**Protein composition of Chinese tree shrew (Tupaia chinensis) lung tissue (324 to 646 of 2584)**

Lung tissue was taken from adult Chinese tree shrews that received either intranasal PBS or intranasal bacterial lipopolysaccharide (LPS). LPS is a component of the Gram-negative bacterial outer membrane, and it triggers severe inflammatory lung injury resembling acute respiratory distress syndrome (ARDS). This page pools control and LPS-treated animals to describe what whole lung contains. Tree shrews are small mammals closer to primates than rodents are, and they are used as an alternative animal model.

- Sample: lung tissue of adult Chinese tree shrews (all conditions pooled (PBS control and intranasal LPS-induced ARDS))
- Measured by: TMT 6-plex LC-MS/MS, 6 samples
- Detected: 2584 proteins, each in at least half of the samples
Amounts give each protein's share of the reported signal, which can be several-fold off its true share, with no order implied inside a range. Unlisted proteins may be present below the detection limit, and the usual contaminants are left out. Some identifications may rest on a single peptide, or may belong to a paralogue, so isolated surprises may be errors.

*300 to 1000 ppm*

| Gene | Description |
| --- | --- |
| EIF3E | Eukaryotic translation initiation factor 3 subunit E |
| EIF3L | Eukaryotic translation initiation factor 3 subunit L |
| RTCB | tRNA-splicing ligase RtcB homolog |
| SNRPD2 | Small nuclear ribonucleoprotein Sm D2 |
| TREES_T100000074 | NmrA-like family domain-containing protein 1 |
| TREES_T100000139 | Thioredoxin domain-containing protein 5 |
| TREES_T100000144 | Coagulation factor XIII A chain |
| TREES_T100000286 | NADH-ubiquinone oxidoreductase 75 kDa subunit, mitochondrial |
| TREES_T100000357 | Peroxiredoxin-4 |
| TREES_T100000361 | Eukaryotic translation initiation factor 2 subunit 3 |
| TREES_T100000431 | Elongation factor Tu |
| TREES_T100000474 | T-complex protein 1 subunit zeta |
| TREES_T100000486 | Protein 4.1 |
| TREES_T100000558 | Proteasome subunit beta type-2 |
| TREES_T100000563 | Splicing factor, proline-and glutamine-rich |
| TREES_T100000644 | Clathrin heavy chain |
| TREES_T100000702 | UTP--glucose-1-phosphate uridylyltransferase |
| TREES_T100000712 | Proteasome endopeptidase complex |
| TREES_T100000717 | T-complex protein 1 subunit delta |
| TREES_T100000748 | Trifunctional enzyme subunit beta, mitochondrial |
| TREES_T100000964 | Isovaleryl-CoA dehydrogenase, mitochondrial |
| TREES_T100001006 | Erythrocyte membrane protein band 4.2 |
| TREES_T100001017 | EH domain-containing protein 4 |
| TREES_T100001183 | Peroxiredoxin-2 |
| TREES_T100001400 | 60S ribosomal protein L5 |
| TREES_T100001424 | Guanylate-binding protein 4 |
| TREES_T100001587 | Zinc finger protein 850 |
| TREES_T100001676 | 60S ribosomal protein L13 |
| TREES_T100001682 | Tubulin beta chain |
| TREES_T100001816 | 26S proteasome non-ATPase regulatory subunit 11 |
| TREES_T100001843 | Annexin |
| TREES_T100001863 | Complement C5 |
| TREES_T100001972 | Reticulon |
| TREES_T100002033 | Intercellular adhesion molecule 1 |
| TREES_T100002038 | Choline transporter-like protein 2 |
| TREES_T100002048 | Glucosidase 2 subunit beta |
| TREES_T100002126 | Heterogeneous nuclear ribonucleoprotein A1 |
| TREES_T100002137 | Peroxiredoxin-like 2A |
| TREES_T100002142 | Pulmonary surfactant-associated protein A |
| TREES_T100002190 | Tubulin beta chain |
| TREES_T100002220 | Electron transfer flavoprotein-ubiquinone oxidoreductase, mitochondrial |
| TREES_T100002244 | Glutathione S-transferase alpha-4 |
| TREES_T100002255 | Nucleoprotein TPR |
| TREES_T100002274 | Serine-threonine kinase receptor-associated protein |
| TREES_T100002304 | DNA damage-binding protein 1 |
| TREES_T100002308 | Pre-mRNA-processing factor 19 |
| TREES_T100002369 | Vacuolar protein sorting-associated protein 35 |
| TREES_T100002410 | Transforming protein RhoA |
| TREES_T100002426 | Collagen alpha-1(VII) chain |
| TREES_T100002468 | Prostaglandin F synthase 1 |
| TREES_T100002670 | Laminin subunit gamma-2 |
| TREES_T100002792 | Guanine nucleotide-binding protein subunit alpha-13 |
| TREES_T100002802 | ATP-binding cassette sub-family A member 8 |
| TREES_T100002918 | Guanine nucleotide-binding protein G(O) subunit alpha |
| TREES_T100003039 | Serine/arginine-rich splicing factor 7 |
| TREES_T100003107 | Basic leucine zipper and W2 domain-containing protein 1 |
| TREES_T100003154 | Lupus La protein |
| TREES_T100003198 | Sodium-dependent phosphate transport protein 2B |
| TREES_T100003209 | Phospholipid-transporting ATPase |
| TREES_T100003331 | Poly [ADP-ribose] polymerase |
| TREES_T100003340 | Lamin-B receptor |
| TREES_T100003348 | Laminin subunit beta-3 |
| TREES_T100003407 | Aminopeptidase B |
| TREES_T100003425 | Calcium-transporting ATPase |
| TREES_T100003573 | Flotillin-2 |
| TREES_T100003618 | 60S ribosomal protein L10 |
| TREES_T100003621 | Rab GDP dissociation inhibitor |
| TREES_T100003629 | Phosphoglucomutase-2 |
| TREES_T100003670 | Erlin-2 |
| TREES_T100003810 | Thioredoxin |
| TREES_T100003846 | Alpha-1-acid glycoprotein |
| TREES_T100003887 | Alpha-actinin-2 |
| TREES_T100004006 | Bifunctional 3'-phosphoadenosine 5'-phosphosulfate synthase 1 |
| TREES_T100004058 | Arachidonate 12-lipoxygenase, 12S-type |
| TREES_T100004239 | 40S ribosomal protein S8 |
| TREES_T100004247 | Alcohol dehydrogenase |
| TREES_T100004318 | 60S ribosomal protein L12 |
| TREES_T100004389 | Signal transducer and activator of transcription 3 |
| TREES_T100004401 | Junction plakoglobin |
| TREES_T100004479 | 26S proteasome non-ATPase regulatory subunit 3 |
| TREES_T100004592 | 26S proteasome non-ATPase regulatory subunit 2 |
| TREES_T100004593 | Eukaryotic translation initiation factor 4 gamma 1 |
| TREES_T100004720 | Ribonuclease inhibitor |
| TREES_T100004747 | Integrin alpha-V |
| TREES_T100004805 | Acyl-CoA-binding protein |
| TREES_T100004889 | Calpain small subunit 1 |
| TREES_T100005049 | 3-ketoacyl-CoA thiolase, mitochondrial |
| TREES_T100005052 | 60S ribosomal protein L17 |
| TREES_T100005063 | Haloacid dehalogenase-like hydrolase domain-containing protein 2 |
| TREES_T100005252 | Keratin, type II cytoskeletal 8 |
| TREES_T100005351 | ELMO domain-containing protein 3 |
| TREES_T100005353 | S-adenosylmethionine synthase |
| TREES_T100005376 | Monocarboxylate transporter 1 |
| TREES_T100005406 | Ras-related protein Rap-1A |
| TREES_T100005659 | Protein flightless-1 like protein |
| TREES_T100005693 | Adseverin |
| TREES_T100005829 | Alpha-1-antichymotrypsin |
| TREES_T100005907 | 60S ribosomal protein L31 |
| TREES_T100005957 | Cystatin-B |
| TREES_T100005965 | Collagen alpha-1(XVIII) chain |
| TREES_T100006002 | 116 kDa U5 small nuclear ribonucleoprotein component |
| TREES_T100006083 | Peptidylprolyl isomerase |
| TREES_T100006204 | 26S protease regulatory subunit 7 |
| TREES_T100006211 | Importin-5 |
| TREES_T100006238 | 40S ribosomal protein S24 |
| TREES_T100006247 | Dedicator of cytokinesis protein 9 |
| TREES_T100006293 | Electron transfer flavoprotein subunit beta |
| TREES_T100006663 | Poly(RC)-binding protein 1 |
| TREES_T100006664 | Prenylcysteine oxidase |
| TREES_T100006673 | Dysferlin |
| TREES_T100006686 | Actin, gamma-enteric smooth muscle |
| TREES_T100006718 | Dynactin subunit 1 |
| TREES_T100006846 | Heterogeneous nuclear ribonucleoprotein L |
| TREES_T100006909 | ATP synthase subunit beta |
| TREES_T100006944 | Extended synaptotagmin-1 |
| TREES_T100007087 | Echinoderm microtubule-associated protein-like 4 |
| TREES_T100007149 | Proteasome activator complex subunit 2 |
| TREES_T100007225 | Proteasome activator complex subunit 1 |
| TREES_T100007353 | Hepatocyte growth factor-regulated tyrosine kinase substrate |
| TREES_T100007389 | Rho GDP-dissociation inhibitor 1 |
| TREES_T100007407 | Eukaryotic initiation factor 4A-III |
| TREES_T100007508 | Carbonyl reductase |
| TREES_T100007637 | Methylmalonyl-CoA mutase, mitochondrial |
| TREES_T100007738 | Protein transport protein Sec31A |
| TREES_T100007859 | V-type proton ATPase subunit E 1 |
| TREES_T100007926 | Glycerol-3-phosphate dehydrogenase |
| TREES_T100008013 | 60S ribosomal protein L8 |
| TREES_T100008040 | Histone H1t |
| TREES_T100008123 | 60S ribosomal protein L23 |
| TREES_T100008148 | Acetyl-coenzyme A synthetase |
| TREES_T100008154 | Complement component C1q receptor |
| TREES_T100008203 | Ras-related C3 botulinum toxin substrate 2 |
| TREES_T100008213 | Biglycan |
| TREES_T100008269 | Tyrosine-protein phosphatase non-receptor type 6 |
| TREES_T100008348 | Dolichyl-diphosphooligosaccharide--protein glycosyltransferase subunit STT3A |
| TREES_T100008473 | Rho-related GTP-binding protein RhoG |
| TREES_T100008653 | Myosin regulatory light polypeptide 9 |
| TREES_T100008757 | Rootletin |
| TREES_T100008837 | Aflatoxin B1 aldehyde reductase member 4 |
| TREES_T100008843 | Multifunctional fusion protein |
| TREES_T100008870 | ATP synthase subunit gamma |
| TREES_T100008949 | Cullin-associated NEDD8-dissociated protein 1 |
| TREES_T100008952 | Nuclear pore complex protein |
| TREES_T100009122 | Alcohol dehydrogenase class 4 mu/sigma chain |
| TREES_T100009125 | Alcohol dehydrogenase class-3 |
| TREES_T100009169 | Oxysterol-binding protein |
| TREES_T100009236 | Early endosome antigen 1 |
| TREES_T100009321 | Cadherin-5 |
| TREES_T100009345 | Malate dehydrogenase, cytoplasmic |
| TREES_T100009362 | 60S ribosomal protein L35 |
| TREES_T100009491 | Plastin-3 |
| TREES_T100009529 | 60S ribosomal protein L9 |
| TREES_T100009564 | Protein ERGIC-53 |
| TREES_T100009671 | 40S ribosomal protein S18 |
| TREES_T100009694 | Ribosomal protein |
| TREES_T100009700 | Peptidylprolyl isomerase |
| TREES_T100009742 | Dimethylaniline monooxygenase |
| TREES_T100009755 | Peptidyl-prolyl cis-trans isomerase |
| TREES_T100009782 | Acid ceramidase |
| TREES_T100009827 | Glycogenin-1 |
| TREES_T100009903 | Erythrocyte band 7 integral membrane protein |
| TREES_T100010033 | Phosphoglucomutase-like protein 5 |
| TREES_T100010125 | Transmembrane emp24 domain-containing protein 9 |
| TREES_T100010154 | Hexokinase-3 |
| TREES_T100010272 | Dedicator of cytokinesis protein 3 |
| TREES_T100010338 | Transmembrane emp24 domain-containing protein 10 |
| TREES_T100010392 | Succinate dehydrogenase (quinone) |
| TREES_T100010476 | 14-3-3 protein theta |
| TREES_T100010495 | Tyrosine-protein kinase |
| TREES_T100010610 | Cytoplasmic aconitate hydratase |
| TREES_T100010819 | Clusterin |
| TREES_T100010905 | 60S ribosomal protein L26 |
| TREES_T100011033 | Eukaryotic translation initiation factor 2 subunit 1 |
| TREES_T100011132 | Purine nucleoside phosphorylase |
| TREES_T100011262 | Galectin |
| TREES_T100011295 | Actin-related protein 2 |
| TREES_T100011308 | Tropomodulin-3 |
| TREES_T100011408 | Alpha-soluble NSF attachment protein |
| TREES_T100011683 | 40S ribosomal protein S9 |
| TREES_T100011727 | CD166 antigen |
| TREES_T100011878 | 14-3-3 protein beta/alpha |
| TREES_T100011887 | Adenosine deaminase |
| TREES_T100012018 | NADH-cytochrome b5 reductase 3 |
| TREES_T100012041 | Hsc70-interacting protein |
| TREES_T100012257 | Aspartate aminotransferase |
| TREES_T100012286 | Ectonucleoside triphosphate diphosphohydrolase 1 |
| TREES_T100012476 | Bone marrow proteoglycan |
| TREES_T100012669 | Sulfide:quinone oxidoreductase, mitochondrial |
| TREES_T100012682 | Dipeptidyl peptidase 3 |
| TREES_T100012702 | V-type proton ATPase subunit a |
| TREES_T100012718 | Carnitine O-palmitoyltransferase 1, liver isoform |
| TREES_T100012761 | Propionyl-CoA carboxylase beta chain, mitochondrial |
| TREES_T100012827 | 40S ribosomal protein S16 |
| TREES_T100012845 | 26S protease regulatory subunit 6B |
| TREES_T100012858 | LIM and senescent cell antigen-like-containing domain protein 1 |
| TREES_T100013052 | Guanine nucleotide-binding protein G(Q) subunit alpha |
| TREES_T100013113 | Cytochrome b-245 heavy chain |
| TREES_T100013272 | Cell surface glycoprotein MUC18 |
| TREES_T100013359 | Putative ATP-dependent RNA helicase DDX17 |
| TREES_T100013431 | Polyadenylate-binding protein |
| TREES_T100013455 | Nidogen-2 |
| TREES_T100013457 | Alpha-1,4 glucan phosphorylase |
| TREES_T100013483 | Galectin |
| TREES_T100013517 | Heterogeneous nuclear ribonucleoprotein C-like 1 |
| TREES_T100013593 | EMILIN-1 |
| TREES_T100013638 | Heterogeneous nuclear ribonucleoproteins A2/B1 |
| TREES_T100013686 | Myb-binding protein 1A |
| TREES_T100013774 | Tubulin alpha-1C chain |
| TREES_T100013936 | Annexin |
| TREES_T100013990 | Calcium-binding mitochondrial carrier protein SCaMC-1 |
| TREES_T100014098 | Plasminogen |
| TREES_T100014103 | T-complex protein 1 subunit alpha |
| TREES_T100014104 | Superoxide dismutase |
| TREES_T100014112 | Cation-independent mannose-6-phosphate receptor |
| TREES_T100014169 | Ras-related protein Rab-11A |
| TREES_T100014202 | 60S ribosomal protein L4 |
| TREES_T100014289 | 26S protease regulatory subunit 6A |
| TREES_T100014295 | Rho GTPase-activating protein 1 |
| TREES_T100014328 | Prothrombin |
| TREES_T100014349 | Heat shock protein 105 kDa |
| TREES_T100014351 | High mobility group protein B1 |
| TREES_T100014382 | Histone acetyltransferase |
| TREES_T100014402 | Cubilin |
| TREES_T100014405 | Integrin alpha-8 |
| TREES_T100014469 | GTPase IMAP family member 1 |
| TREES_T100014666 | 60S ribosomal protein L18a |
| TREES_T100014844 | Serine/threonine-protein phosphatase 2A 56 kDa regulatory subunit |
| TREES_T100014848 | Inactive tyrosine-protein kinase 7 |
| TREES_T100014924 | Mitochondrial carrier like protein 1 |
| TREES_T100015131 | Vascular endothelial zinc finger 1 |
| TREES_T100015203 | Ferritin |
| TREES_T100015204 | RuvB-like helicase |
| TREES_T100015220 | AP-2 complex subunit alpha |
| TREES_T100015241 | Branched-chain-amino-acid aminotransferase |
| TREES_T100015291 | Serpin B9 |
| TREES_T100015351 | Leucine-rich repeat-containing protein 59 |
| TREES_T100015389 | Heterogeneous nuclear ribonucleoprotein K |
| TREES_T100015465 | Myosin-VI |
| TREES_T100015582 | Trifunctional enzyme subunit alpha, mitochondrial |
| TREES_T100015640 | Cathepsin Z |
| TREES_T100015744 | Fumarate hydratase, mitochondrial |
| TREES_T100015755 | Peroxiredoxin-6 |
| TREES_T100015802 | Torsin-1A-interacting protein 1 |
| TREES_T100016112 | Hepatoma-derived growth factor |
| TREES_T100016118 | T-complex protein 1 subunit gamma |
| TREES_T100016193 | Laminin subunit alpha-4 |
| TREES_T100016224 | Prolyl endopeptidase |
| TREES_T100016444 | Antigen peptide transporter 1 |
| TREES_T100016497 | Sidoreflexin |
| TREES_T100016520 | Glutathione S-transferase omega-1 |
| TREES_T100016605 | Calcium-binding mitochondrial carrier protein Aralar1 |
| TREES_T100016695 | Electron transfer flavoprotein subunit alpha, mitochondrial |
| TREES_T100016766 | Band 4.1-like protein 2 |
| TREES_T100016800 | 40S ribosomal protein S12 |
| TREES_T100016869 | Enoyl-CoA hydratase, mitochondrial |
| TREES_T100016958 | Endoplasmic reticulum resident protein 29 |
| TREES_T100017313 | Alpha-ketoglutarate-dependent dioxygenase alkB like protein 3 |
| TREES_T100017576 | Acidic leucine-rich nuclear phosphoprotein 32 family member B |
| TREES_T100017699 | Threonyl-tRNA synthetase, cytoplasmic |
| TREES_T100017783 | Tenascin-X |
| TREES_T100017808 | Spliceosome RNA helicase DDX39B |
| TREES_T100017996 | Serine/threonine-protein phosphatase 2A 65 kDa regulatory subunit A alpha isoform |
| TREES_T100018072 | Actin-like protein 6A |
| TREES_T100018135 | Ig alpha-1 chain C |
| TREES_T100018424 | 40S ribosomal protein S15a |
| TREES_T100018517 | Putative ubiquitin carboxyl-terminal hydrolase FAF-X |
| TREES_T100018518 | ATP-dependent RNA helicase DDX3X |
| TREES_T100018537 | Amine oxidase |
| TREES_T100018622 | Phosphatidylethanolamine-binding protein 1 |
| TREES_T100018671 | Translational activator GCN1 |
| TREES_T100018807 | Cytosol aminopeptidase |
| TREES_T100018883 | Myosin regulatory light chain 2, atrial isoform |
| TREES_T100018885 | Phosphoglycerate mutase |
| TREES_T100018939 | Cytoplasmic FMR1-interacting protein |
| TREES_T100019043 | Aminopeptidase |
| TREES_T100019117 | Bifunctional aminoacyl-tRNA synthetase |
| TREES_T100019202 | Ankyrin-1 |
| TREES_T100019264 | General vesicular transport factor p115 |
| TREES_T100019331 | Cofilin-1 |
| TREES_T100019352 | EH domain-containing protein 1 |
| TREES_T100019367 | Atlastin-3 |
| TREES_T100019383 | Fermitin family like protein 3 |
| TREES_T100019610 | 60S ribosomal protein L27 |
| TREES_T100019875 | 40S ribosomal protein SA |
| TREES_T100019948 | Importin subunit beta-1 |
| TREES_T100019968 | Apolipoprotein B-100 |
| TREES_T100019979 | Cytosolic non-specific dipeptidase |
| TREES_T100020055 | Annexin |
| TREES_T100020075 | Phosphatidylinositide phosphatase SAC1 |
| TREES_T100020159 | Basigin |
| TREES_T100020164 | Myeloblastin |
| TREES_T100020189 | Cytochrome P450 2F1 |
| TREES_T100020289 | T-complex protein 1 subunit epsilon |
| TREES_T100020350 | Proteasome endopeptidase complex |
| TREES_T100020432 | Epidermal growth factor receptor substrate 15 |
| TREES_T100020635 | 60S ribosomal protein L28 |
| TREES_T100020790 | Heat shock protein beta-1 |
| TREES_T100020794 | Anoctamin |
| TREES_T100020842 | Complement component C9 |
| TREES_T100020899 | Galactosylgalactosylxylosylprotein 3-beta-glucuronosyltransferase |
| TREES_T100021004 | Matrix metalloproteinase-9 |
| TREES_T100021092 | Cullin-4A |
| TREES_T100021172 | Serine/threonine-protein phosphatase |
| TREES_T100021209 | Xaa-Pro dipeptidase |
| TREES_T100021224 | Ig kappa chain C region, A allele |
| TREES_T100021259 | Cingulin |
| TREES_T100021267 | Protein S100 |
| TREES_T100021268 | Protein S100-A10 |
| TREES_T100021298 | 40S ribosomal protein S19 |
| TREES_T100021385 | Fascin |
| TREES_T100021396 | 40S ribosomal protein S4 |
| TREES_T100021507 | Glycerol-3-phosphate dehydrogenase |
| TREES_T100021520 | Guanine nucleotide-binding protein G(I) subunit alpha-1 |
| TREES_T100021547 | Huntingtin-interacting protein 1 |
| TREES_T100021563 | Neutrophil cytosol factor 1 |
| TREES_T100021594 | Receptor-type tyrosine-protein phosphatase C |
| TREES_T100021698 | Ig kappa chain V-II region RPMI 6410 |
| TREES_T100021853 | Phosphatidylinositol transfer protein beta isoform |
| TREES_T100021908 | Nuclear migration protein nudC |
| TREES_T100021951 | Protein S100 |
| TREES_T100022018 | Vesicle-trafficking protein SEC22b |
| TREES_T100022050 | Alpha-2-HS-glycoprotein |
| TREES_T100022051 | Fetuin-B |